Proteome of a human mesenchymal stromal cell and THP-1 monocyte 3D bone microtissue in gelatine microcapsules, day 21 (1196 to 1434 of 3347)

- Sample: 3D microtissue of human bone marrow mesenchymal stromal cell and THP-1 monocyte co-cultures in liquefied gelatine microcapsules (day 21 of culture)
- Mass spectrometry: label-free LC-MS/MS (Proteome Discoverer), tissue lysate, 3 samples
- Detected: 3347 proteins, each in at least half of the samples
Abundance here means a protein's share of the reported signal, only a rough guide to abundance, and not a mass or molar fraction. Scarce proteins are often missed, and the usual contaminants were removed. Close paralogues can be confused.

| rank | gene name | name | abundance (ppm) | detected in |
| --- | --- | --- | --- | --- |
| 1196 | FARSA | Phenylalanine--tRNA ligase alpha subunit | 32 | 3/3 |
| 1197 | LNPK | Endoplasmic reticulum junction formation protein lunapark | 32 | 3/3 |
| 1198 | FEN1 | Flap endonuclease 1 | 32 | 3/3 |
| 1199 | MYH11 | Myosin-11 | 32 | 3/3 |
| 1200 | SFPQ | Splicing factor, proline- and glutamine-rich | 32 | 3/3 |
| 1201 | ZC3H4 | Zinc finger CCCH domain-containing protein 4 | 32 | 3/3 |
| 1202 | BAX | Apoptosis regulator BAX | 32 | 3/3 |
| 1203 | KDM4A | Lysine-specific demethylase 4A | 32 | 3/3 |
| 1204 | DDX3X | ATP-dependent RNA helicase DDX3X | 32 | 3/3 |
| 1205 | HABP2 | Factor VII-activating protease | 32 | 3/3 |
| 1206 | EEF1D | Elongation factor 1-delta | 31 | 3/3 |
| 1207 | F11R | Junctional adhesion molecule A | 31 | 2/3 |
| 1208 | EHD4 | EH domain-containing protein 4 | 31 | 3/3 |
| 1209 | PAK2 | Serine/threonine-protein kinase PAK 2 | 31 | 3/3 |
| 1210 | RBM25 | RNA-binding protein 25 | 31 | 2/3 |
| 1211 | RFTN1 | Raftlin | 31 | 3/3 |
| 1212 | GJA1 | Gap junction alpha-1 protein | 31 | 3/3 |
| 1213 | MANBA | Beta-mannosidase | 31 | 3/3 |
| 1214 | PLCG2 | 1-phosphatidylinositol 4,5-bisphosphate phosphodiesterase gamma-2 | 31 | 3/3 |
| 1215 | SLC39A14 | Metal cation symporter ZIP14 | 31 | 3/3 |
| 1216 | RAB13 | Ras-related protein Rab-13 | 31 | 3/3 |
| 1217 | DLAT | Dihydrolipoyllysine-residue acetyltransferase component of pyruvate dehydrogenase complex, mitochondrial | 31 | 3/3 |
| 1218 | COX20 | Cytochrome c oxidase assembly protein COX20, mitochondrial | 31 | 3/3 |
| 1219 | CCAR1 | Cell division cycle and apoptosis regulator protein 1 | 31 | 3/3 |
| 1220 | SERPINB2 | Plasminogen activator inhibitor 2 | 31 | 3/3 |
| 1221 | SLC25A5 | ADP/ATP translocase 2 | 30 | 2/3 |
| 1222 | RALB | Ras-related protein Ral-B | 30 | 2/3 |
| 1223 | GLIPR2 | Golgi-associated plant pathogenesis-related protein 1 | 30 | 3/3 |
| 1224 | CORO7 | Coronin-7 | 30 | 2/3 |
| 1225 | STXBP3 | Syntaxin-binding protein 3 | 30 | 3/3 |
| 1226 | TIMM44 | Mitochondrial import inner membrane translocase subunit TIM44 | 30 | 3/3 |
| 1227 | RAB35 | Ras-related protein Rab-35 | 30 | 3/3 |
| 1228 | RPS10 | Small ribosomal subunit protein eS10 | 30 | 3/3 |
| 1229 | PTGS1 | Prostaglandin G/H synthase 1 | 30 | 2/3 |
| 1230 | FDFT1 | Squalene synthase | 30 | 3/3 |
| 1231 | APBB1IP | Amyloid beta A4 precursor protein-binding family B member 1-interacting protein | 30 | 3/3 |
| 1232 | CDC5L | Cell division cycle 5-like protein | 30 | 3/3 |
| 1233 | DNAJB4 | DnaJ homolog subfamily B member 4 | 30 | 3/3 |
| 1234 | TUBA4A | Tubulin alpha-4A chain | 30 | 3/3 |
| 1235 | ACSL4 | Long-chain-fatty-acid--CoA ligase 4 | 30 | 3/3 |
| 1236 | GNAS | Guanine nucleotide-binding protein G(s) subunit alpha isoforms XLas | 30 | 3/3 |
| 1237 | TIPRL | TIP41-like protein | 30 | 3/3 |
| 1238 | TSPO | Translocator protein | 30 | 2/3 |
| 1239 | PIGT | GPI-anchor transamidase component PIGT | 30 | 3/3 |
| 1240 | SLC16A1 | Monocarboxylate transporter 1 | 30 | 3/3 |
| 1241 | EGFR | Epidermal growth factor receptor | 29 | 3/3 |
| 1242 | SRP54 | Signal recognition particle subunit SRP54 | 29 | 3/3 |
| 1243 | SLC14A1 | Urea transporter 1 | 29 | 3/3 |
| 1244 | FHL2 | Four and a half LIM domains protein 2 | 29 | 3/3 |
| 1245 | NT5C2 | Cytosolic purine 5'-nucleotidase | 29 | 3/3 |
| 1246 | TRAP1 | Heat shock protein 75 kDa, mitochondrial | 29 | 2/3 |
| 1247 | IGF2BP2 | Insulin-like growth factor 2 mRNA-binding protein 2 | 29 | 2/3 |
| 1248 | DDX19A | ATP-dependent RNA helicase DDX19A | 29 | 2/3 |
| 1249 | SERPINB8 | Serpin B8 | 29 | 3/3 |
| 1250 | AGPS | Alkyldihydroxyacetonephosphate synthase, peroxisomal | 29 | 3/3 |
| 1251 | GNAI3 | Guanine nucleotide-binding protein G(i) subunit alpha-3 | 29 | 2/3 |
| 1252 | SACM1L | Phosphatidylinositol-3-phosphatase SAC1 | 29 | 3/3 |
| 1253 | LRRC47 | Leucine-rich repeat-containing protein 47 | 29 | 3/3 |
| 1254 | PRPS1 | Ribose-phosphate pyrophosphokinase 1 | 29 | 3/3 |
| 1255 | AGK | Acylglycerol kinase, mitochondrial | 29 | 3/3 |
| 1256 | RHOG | Rho-related GTP-binding protein RhoG | 29 | 3/3 |
| 1257 | CCDC47 | PAT complex subunit CCDC47 | 29 | 3/3 |
| 1258 | ADSL | Adenylosuccinate lyase | 29 | 3/3 |
| 1259 | TXNIP | Thioredoxin-interacting protein | 29 | 3/3 |
| 1260 | SIRPA | Tyrosine-protein phosphatase non-receptor type substrate 1 | 29 | 3/3 |
| 1261 | OXCT1 | Succinyl-CoA:3-ketoacid coenzyme A transferase 1, mitochondrial | 29 | 3/3 |
| 1262 | VPS13C | Intermembrane lipid transfer protein VPS13C | 29 | 3/3 |
| 1263 | ECHS1 | Enoyl-CoA hydratase, mitochondrial | 29 | 3/3 |
| 1264 | RHEB | GTP-binding protein Rheb | 29 | 3/3 |
| 1265 | LUC7L2 | Putative RNA-binding protein Luc7-like 2 | 29 | 2/3 |
| 1266 | PPP2R2A | Serine/threonine-protein phosphatase 2A 55 kDa regulatory subunit B alpha isoform | 29 | 3/3 |
| 1267 | LTBP1 | Latent-transforming growth factor beta-binding protein 1 | 28 | 3/3 |
| 1268 | TCOF1 | Treacle protein | 28 | 3/3 |
| 1269 | ELP2 | Elongator complex protein 2 | 28 | 3/3 |
| 1270 | GPC6 | Glypican-6 | 28 | 3/3 |
| 1271 | ADK | Adenosine kinase | 28 | 3/3 |
| 1272 | COX4I1 | Cytochrome c oxidase subunit 4 isoform 1, mitochondrial | 28 | 3/3 |
| 1273 | PRMT5 | Protein arginine N-methyltransferase 5 | 28 | 3/3 |
| 1274 | TPM3 | Tropomyosin alpha-3 chain | 28 | 3/3 |
| 1275 | COL7A1 | Collagen alpha-1(VII) chain | 28 | 3/3 |
| 1276 | LMO7 | LIM domain only protein 7 | 28 | 3/3 |
| 1277 | SMC3 | Structural maintenance of chromosomes protein 3 | 28 | 2/3 |
| 1278 | BTF3 | Transcription factor BTF3 | 28 | 3/3 |
| 1279 | VAMP3 | Vesicle-associated membrane protein 3 | 28 | 3/3 |
| 1280 | GLS | Glutaminase kidney isoform, mitochondrial | 28 | 3/3 |
| 1281 | PCNA | Proliferating cell nuclear antigen | 28 | 3/3 |
| 1282 | SH3BGRL3 | SH3 domain-binding glutamic acid-rich-like protein 3 | 28 | 3/3 |
| 1283 | MGST1 | Microsomal glutathione S-transferase 1 | 28 | 3/3 |
| 1284 | ABHD16A | Phosphatidylserine lipase ABHD16A | 28 | 2/3 |
| 1285 | NLN | Neurolysin, mitochondrial | 28 | 3/3 |
| 1286 | FCER1G | High affinity immunoglobulin epsilon receptor subunit gamma | 28 | 2/3 |
| 1287 | ACOT7 | Cytosolic acyl coenzyme A thioester hydrolase | 27 | 3/3 |
| 1288 | ARRB1 | Beta-arrestin-1 | 27 | 3/3 |
| 1289 | ILVBL | 2-hydroxyacyl-CoA lyase 2 | 27 | 3/3 |
| 1290 | CAD | Multifunctional protein CAD | 27 | 2/3 |
| 1291 | RPL37 | Large ribosomal subunit protein eL37 | 27 | 3/3 |
| 1292 | NOLC1 | Nucleolar and coiled-body phosphoprotein 1 | 27 | 3/3 |
| 1293 | RAC2 | Ras-related C3 botulinum toxin substrate 2 | 27 | 3/3 |
| 1294 | RPS24 | Small ribosomal subunit protein eS24 | 27 | 3/3 |
| 1295 | PSMC6 | 26S proteasome regulatory subunit 10B | 27 | 3/3 |
| 1296 | GMPPB | Mannose-1-phosphate guanylyltransferase catalytic subunit beta | 27 | 2/3 |
| 1297 | CYB5R1 | NADH-cytochrome b5 reductase 1 | 27 | 3/3 |
| 1298 | U2AF2 | Splicing factor U2AF 65 kDa subunit | 27 | 3/3 |
| 1299 | DHX15 | ATP-dependent RNA helicase DHX15 | 27 | 3/3 |
| 1300 | PLSCR3 | Phospholipid scramblase 3 | 27 | 3/3 |
| 1301 | S100A9 | Protein S100-A9 | 27 | 3/3 |
| 1302 | CPPED1 | Serine/threonine-protein phosphatase CPPED1 | 27 | 3/3 |
| 1303 | Q1RMK2 | (Bos taurus) IGHM protein | 27 | 3/3 |
| 1304 | PSME1 | Proteasome activator complex subunit 1 | 27 | 3/3 |
| 1305 | BRI3BP | BRI3-binding protein | 27 | 2/3 |
| 1306 | CROCC | Rootletin | 27 | 3/3 |
| 1307 | CDC37 | Hsp90 co-chaperone Cdc37 | 27 | 3/3 |
| 1308 | SRM | Spermidine synthase | 26 | 3/3 |
| 1309 | IFI16 | Gamma-interferon-inducible protein 16 | 26 | 3/3 |
| 1310 | CPD | Carboxypeptidase D | 26 | 3/3 |
| 1311 | SAE1 | SUMO-activating enzyme subunit 1 | 26 | 3/3 |
| 1312 | SERPINA10 | (Bos taurus) hypothetical protein | 26 | 3/3 |
| 1313 | WDR26 | WD repeat-containing protein 26 | 26 | 3/3 |
| 1314 | NEXN | Nexilin | 26 | 3/3 |
| 1315 | SUPT16H | FACT complex subunit SPT16 | 26 | 3/3 |
| 1316 | EBP | 3-beta-hydroxysteroid-Delta(8),Delta(7)-isomerase | 26 | 2/3 |
| 1317 | CHMP4B | Charged multivesicular body protein 4b | 26 | 3/3 |
| 1318 | TOP2B | DNA topoisomerase 2-beta | 26 | 3/3 |
| 1319 | DNAJC7 | DnaJ homolog subfamily C member 7 | 26 | 3/3 |
| 1320 | SLC1A4 | Neutral amino acid transporter A | 26 | 2/3 |
| 1321 | SRRM1 | Serine/arginine repetitive matrix protein 1 | 26 | 3/3 |
| 1322 | MTCH1 | Mitochondrial carrier homolog 1 | 26 | 3/3 |
| 1323 | GPD1L | Glycerol-3-phosphate dehydrogenase 1-like protein | 26 | 3/3 |
| 1324 | PLCB3 | 1-phosphatidylinositol 4,5-bisphosphate phosphodiesterase beta-3 | 26 | 3/3 |
| 1325 | MYO1G | Unconventional myosin-Ig | 26 | 2/3 |
| 1326 | CDV3 | Protein CDV3 homolog | 26 | 3/3 |
| 1327 | P2RX4 | P2X purinoceptor 4 | 26 | 3/3 |
| 1328 | SLC25A20 | Mitochondrial carnitine/acylcarnitine carrier protein | 26 | 3/3 |
| 1329 | CLINT1 | Clathrin interactor 1 | 25 | 3/3 |
| 1330 | COL4A1 | Collagen alpha-1(IV) chain | 25 | 3/3 |
| 1331 | TUBB6 | Tubulin beta-6 chain | 25 | 3/3 |
| 1332 | SRRT | Serrate RNA effector molecule homolog | 25 | 3/3 |
| 1333 | ERLEC1 | Endoplasmic reticulum lectin 1 | 25 | 3/3 |
| 1334 | NDUFS7 | NADH dehydrogenase [ubiquinone] iron-sulfur protein 7, mitochondrial | 25 | 3/3 |
| 1335 | SERINC1 | Serine incorporator 1 | 25 | 3/3 |
| 1336 | SNX6 | Sorting nexin-6 | 25 | 3/3 |
| 1337 | EML2 | Echinoderm microtubule-associated protein-like 2 | 25 | 3/3 |
| 1338 | LIPA | Lysosomal acid lipase/cholesteryl ester hydrolase | 25 | 3/3 |
| 1339 | SLC2A14 | Solute carrier family 2, facilitated glucose transporter member 14 | 25 | 3/3 |
| 1340 | AIMP1 | Aminoacyl tRNA synthase complex-interacting multifunctional protein 1 | 25 | 3/3 |
| 1341 | DDX5 | Probable ATP-dependent RNA helicase DDX5 | 25 | 3/3 |
| 1342 | SMARCA2 | SWI/SNF-related matrix-associated actin-dependent regulator of chromatin subfamily A member 2 | 25 | 3/3 |
| 1343 | UFL1 | E3 UFM1-protein ligase 1 | 25 | 3/3 |
| 1344 | TPP1 | Tripeptidyl-peptidase 1 | 25 | 3/3 |
| 1345 | HNRNPA0 | Heterogeneous nuclear ribonucleoprotein A0 | 25 | 3/3 |
| 1346 | AGTRAP | Type-1 angiotensin II receptor-associated protein | 24 | 3/3 |
| 1347 | KDELR1 | ER lumen protein-retaining receptor 1 | 24 | 2/3 |
| 1348 | ITGAX | Integrin alpha-X | 24 | 2/3 |
| 1349 | ITGAL | Integrin alpha-L | 24 | 3/3 |
| 1350 | MRTO4 | mRNA turnover protein 4 homolog | 24 | 3/3 |
| 1351 | RBM8A | RNA-binding protein 8A | 24 | 3/3 |
| 1352 | PIEZO1 | Piezo-type mechanosensitive ion channel component 1 | 24 | 3/3 |
| 1353 | PLA2G4A | Cytosolic phospholipase A2 | 24 | 3/3 |
| 1354 | ABHD12 | Lysophosphatidylserine lipase ABHD12 | 24 | 3/3 |
| 1355 | ALDH3A2 | Aldehyde dehydrogenase family 3 member A2 | 24 | 3/3 |
| 1356 | BPNT2 | Golgi-resident adenosine 3',5'-bisphosphate 3'-phosphatase | 24 | 3/3 |
| 1357 | CBX3 | Chromobox protein homolog 3 | 24 | 3/3 |
| 1358 | SRP9 | Signal recognition particle 9 kDa protein | 24 | 3/3 |
| 1359 | SEC61B | Protein transport protein Sec61 subunit beta | 24 | 3/3 |
| 1360 | TMBIM1 | Protein lifeguard 3 | 24 | 3/3 |
| 1361 | MBOAT7 | Membrane-bound acylglycerophosphatidylinositol O-acyltransferase MBOAT7 | 24 | 2/3 |
| 1362 | BTF3L4 | Transcription factor BTF3 homolog 4 | 24 | 3/3 |
| 1363 | TTYH3 | Protein tweety homolog 3 | 24 | 3/3 |
| 1364 | ZYX | Zyxin | 24 | 3/3 |
| 1365 | PRSS23 | Serine protease 23 | 24 | 3/3 |
| 1366 | JUP | Junction plakoglobin | 24 | 3/3 |
| 1367 | ITGA4 | Integrin alpha-4 | 24 | 3/3 |
| 1368 | MMP9 | Matrix metalloproteinase-9 | 24 | 3/3 |
| 1369 | TGOLN2 | Trans-Golgi network integral membrane protein 2 | 24 | 3/3 |
| 1370 | EMB | Embigin | 23 | 3/3 |
| 1371 | AIMP2 | Aminoacyl tRNA synthase complex-interacting multifunctional protein 2 | 23 | 3/3 |
| 1372 | SLC35F6 | Solute carrier family 35 member F6 | 23 | 2/3 |
| 1373 | GALNT7 | N-acetylgalactosaminyltransferase 7 | 23 | 3/3 |
| 1374 | SIGMAR1 | Sigma non-opioid intracellular receptor 1 | 23 | 2/3 |
| 1375 | AP2A2 | AP-2 complex subunit alpha-2 | 23 | 3/3 |
| 1376 | CTBS | Di-N-acetylchitobiase | 23 | 3/3 |
| 1377 | SORD | Sorbitol dehydrogenase | 23 | 3/3 |
| 1378 | COPS3 | COP9 signalosome complex subunit 3 | 23 | 3/3 |
| 1379 | ENDOD1 | Endonuclease domain-containing 1 protein | 23 | 3/3 |
| 1380 | PSMB9 | Proteasome subunit beta type-9 | 23 | 3/3 |
| 1381 | RBMX | RNA-binding motif protein, X chromosome | 23 | 3/3 |
| 1382 | EIF3M | Eukaryotic translation initiation factor 3 subunit M | 23 | 3/3 |
| 1383 | CRTAP | Cartilage-associated protein | 23 | 3/3 |
| 1384 | CPSF6 | Cleavage and polyadenylation specificity factor subunit 6 | 23 | 2/3 |
| 1385 | MARS1 | Methionine--tRNA ligase, cytoplasmic | 23 | 3/3 |
| 1386 | SRP68 | Signal recognition particle subunit SRP68 | 23 | 3/3 |
| 1387 | APRT | Adenine phosphoribosyltransferase | 23 | 3/3 |
| 1388 | EIF4A3 | Eukaryotic initiation factor 4A-III | 23 | 3/3 |
| 1389 | DOCK8 | Dedicator of cytokinesis protein 8 | 23 | 3/3 |
| 1390 | PSMC4 | 26S proteasome regulatory subunit 6B | 23 | 3/3 |
| 1391 | ALDH1B1 | Aldehyde dehydrogenase X, mitochondrial | 23 | 3/3 |
| 1392 | PSMC3 | 26S proteasome regulatory subunit 6A | 23 | 3/3 |
| 1393 | TES | Testin | 23 | 3/3 |
| 1394 | SPARC | SPARC | 23 | 3/3 |
| 1395 | TPT1 | Translationally-controlled tumor protein | 23 | 3/3 |
| 1396 | TXNRD2 | Thioredoxin reductase 2, mitochondrial | 23 | 3/3 |
| 1397 | LEMD2 | LEM domain-containing protein 2 | 23 | 2/3 |
| 1398 | CTSA | Lysosomal protective protein | 22 | 3/3 |
| 1399 | NANS | N-acetylneuraminate-9-phosphate synthase | 22 | 3/3 |
| 1400 | VAMP7 | Vesicle-associated membrane protein 7 | 22 | 3/3 |
| 1401 | DNAJC10 | DnaJ homolog subfamily C member 10 | 22 | 3/3 |
| 1402 | TBCB | Tubulin-folding cofactor B | 22 | 3/3 |
| 1403 | TMT1B | Thiol S-methyltransferase TMT1B | 22 | 3/3 |
| 1404 | CYBRD1 | Plasma membrane ascorbate-dependent reductase CYBRD1 | 22 | 2/3 |
| 1405 | SLC25A13 | Electrogenic aspartate/glutamate antiporter SLC25A13, mitochondrial | 22 | 3/3 |
| 1406 | COMP | Cartilage oligomeric matrix protein | 22 | 3/3 |
| 1407 | BROX | BRO1 domain-containing protein BROX | 22 | 2/3 |
| 1408 | YWHAH | 14-3-3 protein eta | 22 | 3/3 |
| 1409 | RPLP2 | Large ribosomal subunit protein P2 | 22 | 3/3 |
| 1410 | AFM | (Bos taurus) similar to afamin | 22 | 3/3 |
| 1411 | CD14 | Monocyte differentiation antigen CD14 | 22 | 3/3 |
| 1412 | SYVN1 | E3 ubiquitin-protein ligase synoviolin | 22 | 2/3 |
| 1413 | POFUT2 | GDP-fucose protein O-fucosyltransferase 2 | 22 | 3/3 |
| 1414 | ADAR | Double-stranded RNA-specific adenosine deaminase | 22 | 3/3 |
| 1415 | PDHB | Pyruvate dehydrogenase E1 component subunit beta, mitochondrial | 22 | 3/3 |
| 1416 | NUP93 | Nuclear pore complex protein Nup93 | 22 | 2/3 |
| 1417 | ADSS2 | Adenylosuccinate synthetase isozyme 2 | 22 | 3/3 |
| 1418 | CKAP5 | Cytoskeleton-associated protein 5 | 22 | 3/3 |
| 1419 | EPN1 | Epsin-1 | 22 | 3/3 |
| 1420 | HSDL2 | Hydroxysteroid dehydrogenase-like protein 2 | 22 | 3/3 |
| 1421 | CLN6 | Ceroid-lipofuscinosis neuronal protein 6 | 22 | 3/3 |
| 1422 | SRSF7 | Serine/arginine-rich splicing factor 7 | 22 | 3/3 |
| 1423 | NTM | Neurotrimin | 22 | 3/3 |
| 1424 | XPO7 | Exportin-7 | 22 | 3/3 |
| 1425 | GHITM | Growth hormone-inducible transmembrane protein | 22 | 3/3 |
| 1426 | ITPR1 | Inositol 1,4,5-trisphosphate-gated calcium channel ITPR1 | 21 | 2/3 |
| 1427 | PRNP | Major prion protein | 21 | 3/3 |
| 1428 | XRN2 | 5'-3' exoribonuclease 2 | 21 | 2/3 |
| 1429 | PAPSS2 | Bifunctional 3'-phosphoadenosine 5'-phosphosulfate synthase 2 | 21 | 3/3 |
| 1430 | PRKACA | cAMP-dependent protein kinase catalytic subunit alpha | 21 | 3/3 |
| 1431 | CYP2S1 | Cytochrome P450 2S1 | 21 | 3/3 |
| 1432 | NCF2 | Neutrophil cytosol factor 2 | 21 | 3/3 |
| 1433 | SNTB1 | Beta-1-syntrophin | 21 | 3/3 |
| 1434 | APOL2 | Apolipoprotein L2 | 21 | 3/3 |